# Cytochrome b5 domain-containing protein RLF (RLF) in Arabidopsis thaliana

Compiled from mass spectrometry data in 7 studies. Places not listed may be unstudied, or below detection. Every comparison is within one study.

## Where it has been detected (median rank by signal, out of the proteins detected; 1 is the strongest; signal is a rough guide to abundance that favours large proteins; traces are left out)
• seedling: no. 3100 of 6100 (3 studies, 2500 to 3200)
• cell suspension culture: no. 3300 of 4800 (1 study)
• root: no. 4800 of 7800 (2 studies, 4200 to 5300)

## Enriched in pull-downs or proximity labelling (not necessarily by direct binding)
• BIN2-YFP-TurboID vs YFP-YFP-TurboID proximity labeling, in transgenic Arabidopsis thaliana seedlings expressing TurboID fusions, grown 16 days on 14N or 15N medium: 6.3× (n=2)